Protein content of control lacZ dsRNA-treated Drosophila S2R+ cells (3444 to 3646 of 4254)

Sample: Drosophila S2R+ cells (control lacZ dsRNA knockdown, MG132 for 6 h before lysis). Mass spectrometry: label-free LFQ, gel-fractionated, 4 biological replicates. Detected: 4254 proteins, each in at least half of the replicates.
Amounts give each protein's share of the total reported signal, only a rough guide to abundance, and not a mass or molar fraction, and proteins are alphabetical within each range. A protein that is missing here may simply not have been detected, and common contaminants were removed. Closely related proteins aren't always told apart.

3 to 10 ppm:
A16 – LD10135p [Q9VK43]
Aasdh – Beta-alanine-activating enzyme [Q9VLL0]
Aatf – Protein Aatf [Q9VM95]
Ada – Adenosine deaminase-like protein [Q9VHH7]
Adf1 – Transcription factor Adf-1 [P05552]
alpha-Cat – Catenin alpha [P35220]
ana3 – Protein rotatin homolog [A1Z8X3]
Argk2 – arginine kinase [Q9VST4]
Arpc3B – Actin-related protein 2/3 complex subunit 3 [Q9VX82]
Atac2 – Ada2a-containing complex component 2 [Q9VJ73]
aurB – Aurora kinase B [Q9VKN7]
barc – Barricade, isoform A [Q7K204]
beta4GalNAcTB [Q9VAQ8]
BI-1 – Bax inhibitor 1 [Q9VSH3]
bip2 [Q9V4D4]
blue – Bluestreak [Q9VUC2]
btz – Barentsz, isoform A [Q9VB04]
Cad87A – Cadherin-87A [Q9VGG5]
Caf1-105 – Chromatin assembly factor 1, p105 subunit [A1Z898]
capu – Protein cappuccino [Q24120]
Cdk2 – Cyclin-dependent kinase 2 [P23573]
cdm – Cadmus, isoform A [Q9VEC5]
CG10188 – Cysts, isoform A [Q9VIV0]
CG13531 – Uncharacterized protein, isoform B [Q9W1Y8]
CG14438 – Small ovary, isoform A [Q9W3W6]
CG14621 – Solute carrier family 35 member E1 homolog [Q9VR50]
CG15766 – aralkylamine N-acetyltransferase [Q9W469]
CG15912 – Uncharacterized protein [Q9W4J7]
CG17271-RB – Uncharacterized protein, isoform A [Q9VDI5]
CG17691 – 2-oxoisovalerate dehydrogenase subunit beta, mitochondrial [Q7PLE6]
CG2310 – CG2310, isoform A [Q7JZY1]
CG2698-RA – CG2698, isoform A [Q9VHX5]
CG30279 – GH11358p [Q9W280]
CG31550 – Uncharacterized protein, isoform B [Q9VNC4]
CG3251 – OTU domain-containing protein CG3251 [Q9VR20]
CG32581-RA – CG8974, isoform A [Q9VXP1]
CG42487 – Uncharacterized protein [E1JIZ7]
CG43143 – Nuak family kinase, isoform E [Q9VH03]
CG4709 – Zinc finger CCCH-type with G patch domain-containing protein [Q9VL59]
CG5114 – CG5114, isoform A [Q9VUI8]
CG5543 – Gastrulation defective protein 1 homolog [Q9W1J3]
CG5555 – CG5555, isoform A [Q9VDZ1]
CG6145-RC – CG6145, isoform B [Q8SZX5]
CG6153 – PITH domain-containing protein CG6153 [Q9VK68]
CG7083 – PHAF1 protein CG7083 [Q9VSH9]
CG7504 – CG7504, isoform B [B7Z0D7]
CG7639 – SAM50-like protein CG7639 [Q9V784]
CG8054 – GH23453p [Q961H2]
CG8080 – NAD kinase 2, mitochondrial [A0A0B4KF27]
CG8185 – LD40680p [Q7K4H1]
CG8360 – CG8360, isoform A [Q9VLR3]
CG8441 – CG8441, isoform A [Q7K1V1]
CG9536 – CG9536, isoform A [Q9VMD2]
CG9641 – CG9641, isoform B [Q8IPZ5]
CG9855 – CG9855, isoform A [Q9VN18]
CG9932 – CG9932, isoform D [M9PBA9]
cnk – Connector enhancer of KSR protein CNK [Q7KNQ9]
Coa7 – Cytochrome c oxidase assembly factor 7 homolog [Q9W5N0]
CoVIb – Cytochrome c oxidase subunit 6B, isoform B [Q8IQW2]
Cpes – Ceramide phosphoethanolamine synthase [O77475]
csw – Tyrosine-protein phosphatase corkscrew [P29349]
Ctr1A – Copper transporter 1A, isoform C [M9NE97]
CYC4 – RING-type E3 ubiquitin transferase [Q7K231]
Cyp4d20 – Probable cytochrome P450 4d20 [Q9W011]
D19B – D19B [Q9VRV4]
Dcp2 – Decapping protein 2, isoform A [Q9VUU4]
Dd – CTD nuclear envelope phosphatase 1 homolog [Q9VRG7]
dila – Centrosomal protein of 131 kDa [A1Z7Z9]
Dmel\CG10132 – GH25853p [Q9VIU8]
Dmel\CG10809 – Ankyrin repeat domain-containing protein 54 [Q9VT59]
Dmel\CG10907 – Spliceosome-associated protein CWC27 homolog [Q9VTN7]
Dmel\CG1105 – LD44267p [Q9VI53]
Dmel\CG11655 – RH04535p [Q9VXV4]
Dmel\CG11788 – Sister chromatid cohesion protein DCC1 [Q4V3Z5]
Dmel\CG11970 – BcDNA.LD23876 [Q9Y0Z1]
Dmel\CG12177 – RE18811p [Q9VYA1]
Dmel\CG12877 – FI18136p1 [Q2PDP6]
Dmel\CG13124 – GH06222p [Q8MRQ1]
Dmel\CG1418 – PRA1 family protein [A1Z823]
Dmel\CG15019 – GEO12024p1 [Q9VZC8]
Dmel\CG15056 – AT02704p [Q8T4D9]
Dmel\CG15317 – IP06839p [Q9W333]
Dmel\CG17982 – FI06457p [Q9W3J6]
Dmel\CG3163 – LD24355p [Q9W1C8]
Dmel\CG31937 – IP05441p [Q9VQ39]
Dmel\CG3198 – RH42690p [Q9W3X8]
Dmel\CG34195 – tRNA N(3)-methylcytidine methyltransferase [A1ZAY5]
Dmel\CG5323 – GEO08987p1 [Q7JVK8]
Dmel\CG5886 – GH01188p [Q9VBL3]
Dmel\CG6310 – AT03632p [Q8T4C9]
Dmel\CG8155 – LD02690p [Q5BI03]
Dmel\CG8435 – Splicing factor YJU2 [Q7JVH0]
Drep-4 – DNAation factor-related protein 4 [Q9V3H0]
drosha – Drosha [Q7KNF1]
dSLC5A3 – LD47995p [Q8SWV5]
e(y)2 – Enhancer of yellow 2 transcription factor [Q9VYX1]
EG:131F2.3 – EG:131F2.3 protein [O96824]
EG:22E5.7 – GH10944p [Q9W531]
elav – Protein elav [P16914]
Ercc1 – DNA excision repair protein ERCC-1 [Q7KMG7]
Ets97D – DNA-binding protein Ets97D [Q04688]
exd – Homeobox protein extradenticle [P40427]
FAM21 – WASH complex subunit 2 [A1ZBW7]
Fgop2 – FGFR1 oncogene partner 2 homolog [Q9VM65]
G9a – G9a, isoform A [Q95RU8]
GATAd – FI19405p1 [Q9VKZ0]
GatB – Glutamyl-tRNA(Gln) amidotransferase subunit B, mitochondrial [Q9VCD0]
Gdap2 – Protein GDAP2 homolog [Q7JUR6]
GNBP2 – Gram-negative bacteria-binding protein 2 [Q9VVR4]
Herp – Homocysteine-induced endoplasmic reticulum protein, isoform A [Q9VLW9]
Hmg-2 – High mobility group protein 2 [Q9W2K8]
Hmgcl – hydroxymethylglutaryl-CoA lyase [Q9VM58]
Hmr – Hmr [Q86CW5]
HSPC300 – FI14118p [Q8MLQ0]
hzg – Phosphatase Herzog [M9PFN0]
ida – Imaginal discs arrested [Q9VZL2]
isoQC – Glutaminyl-peptide cyclotransferase [Q86PD7]
Jarid2 – Jumonji, AT rich interactive domain protein 2 [Q9VT00]
Jhebp29 – CG3776, isoform A [Q9W0X3]
jtb – Jetboil [A1ZAG1]
kin17 – FI03293p [Q9VPH4]
l(2)37Bb – FAD-dependent oxidoreductase domain-containing protein 1 homolog [Q9VJ10]
l(3)72Dn – FI05332p [Q9VUZ6]
Lamtor3 – Ragulator complex protein LAMTOR3 homolog [Q9VJD2]
Las – Lipoyl synthase, mitochondrial [Q7JQW6]
lgs – Protein BCL9 homolog [Q961D9]
Lhr – LD09786p [Q95RV3]
Lipt1 – LD05679p [Q8SX78]
loqs – Protein Loquacious [Q9VJY9]
mael – Protein maelstrom [Q9VNS0]
Marf1 – MIP18541p [Q9W5Y4]
mdlc – CG4973 protein [Q9VDP8]
MED26 – Mediator of RNA polymerase II transcription subunit 26 [Q9V4F9]
MED4 – Mediator of RNA polymerase II transcription subunit 4 [Q9VS38]
Mettl5 – rRNA N(6)-adenosine-methyltransferase Mettl5 [Q8MSW4]
MKP-4 – Dual specificity protein phosphatase MPK-4 [Q9VWF4]
mnb – Serine/threonine-protein kinase minibrain [P49657]
mRpL37 – Large ribosomal subunit protein mL37 [Q9VGW9]
mRpL51 – Large ribosomal subunit protein mL51 [Q9VLJ9]
mRpL53 – Mitochondrial ribosomal protein L53 [A1Z9J6]
mRpS28 – FI07234p [A1ZBA5]
mTerf5 – Transcription termination factor 5, mitochondrial [Q9VEB4]
ND-B14.5B – NADH dehydrogenase [ubiquinone] 1 subunit C2 [Q9VQM2]
ND-MLRQ – NADH dehydrogenase (Ubiquinone) MLRQ subunit, isoform A [Q8SYJ2]
Ndc80 – Kinetochore protein NDC80 [Q9VYB1]
NDUFA8 – NADH dehydrogenase [ubiquinone] 1 alpha subcomplex subunit 8 [Q9W125]
NSD – Nuclear receptor binding SET domain protein [Q8MT36]
Oatp74D – Solute carrier organic anion transporter family member 74D [Q9VVH9]
oxt – Xylosyltransferase oxt [Q7KVA1]
Pabp2 – Polyadenylate-binding protein 2 [Q7KNF2]
Patj – Patj homolog [Q9NB04]
pcx – Protein pecanex [P18490]
Pdsw – CG8844 protein [Q9VQR2]
pes – Protein peste [B7Z031]
Pex6 – Peroxisomal ATPase PEX6 [Q9V5R2]
PF1 – PHD finger protein 12 [Q9W410]
pigeon – Protein pigeon [Q24118]
Pis – CDP-diacylglycerol--inositol 3-phosphatidyltransferase [Q8SX37]
PolI – DNA polymerase iota [Q9VHV1]
Polr3C – DNA-directed RNA polymerase III subunit RPC3 [Q9VG60]
Ptp69D – Tyrosine-protein phosphatase 69D [P16620]
pum – Maternal protein pumilio [P25822]
Pus10 – Putative tRNA pseudouridine synthase Pus10 [Q9VPK7]
Rab21 – Rab21, isoform A [Q7PLE8]
Reck – FI21605p1 [Q9VUJ2]
ref(2)P – Protein ref(2)P [P14199]
REPTOR – Protein CREBRF homolog [Q9VC61]
rnh1 – Ribonuclease H1 [A1Z768]
RpL24-like – Probable ribosome biogenesis protein RLP24 [Q9VGN9]
sbb – Brakeless-B [Q9N693]
Scox – AT19154p [Q9VMX4]
sda – AT30002p [Q9VBA3]
Sfmbt – Polycomb protein Sfmbt [Q9VK33]
spen – Protein split ends [Q8SX83]
Su(var)3-7 – Protein suppressor of variegation 3-7 [P20193]
Sulf1 – Extracellular sulfatase SULF-1 homolog [Q9VEX0]
Syn1 – Syntrophin-like 1, isoform E [Q9VNY4]
Syngr – Synaptogyrin [Q7JYV2]
Tango2 – Transport and Golgi organization protein 2 [Q9VYA8]
tank – IP13216p [Q9VR33]
Taz – Tafazzin [Q9V6G5]
Tbcc – LD34582p [Q95TP0]
Tcs4 – Probable tRNA N6-adenosine threonylcarbamoyltransferase, mitochondrial [Q9VWD6]
tea – Protein telomere ends associated [E1JH25]
Tl – Protein toll [P08953]
Tmem208 – Transmembrane protein 208 [A1ZA77]
Tollo – Toll-like receptor Tollo [Q9V477]
upSET – UpSET, isoform A [Q9VUB5]
UQCR-Q – Cytochrome b-c1 complex subunit 8 [Q9VVH5]
VhaM9.7-b – V-type proton ATPase subunit [Q9VP18]
Vps13D – Intermembrane lipid transfer protein Vps13D [Q9VU08]
Vps24 – GH14561p [Q9VN02]
Vps52 – Vacuolar protein sorting-associated protein 52 homolog [Q9VMQ8]
vret – Protein vreteno [Q9VCU7]
Vti1a – LD27967p [Q9W0N6]
w-cup – World cup, isoform B [M9MSI1]
wdp – Protein windpipe [Q9W266]
Wdr81 – GH12955p [Q9VKD0]
Wrb – AT11343p [Q8T481]
WRNexo – 3'-5' exonuclease [Q9VE86]
yellow-f – L-dopachrome tautomerase yellow-f [Q9VG09]
yrt – Yurt delta [A0T1Z5]
zfh1 – Zinc finger protein 1 [P28166]